# HRDC domain-containing protein (EXOSC10) in Cavia porcellus

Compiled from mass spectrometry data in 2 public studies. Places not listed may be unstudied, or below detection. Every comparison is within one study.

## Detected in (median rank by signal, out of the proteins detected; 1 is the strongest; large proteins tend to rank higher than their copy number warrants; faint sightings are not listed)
retina	rank 3200 of 6600 (1 study)
choroid	rank 4500 of 6700 (1 study)

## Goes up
aortic constriction plus isoproterenol heart failure vs sham control [left ventricle free wall of guinea pig hearts]: 1.3x (n=4)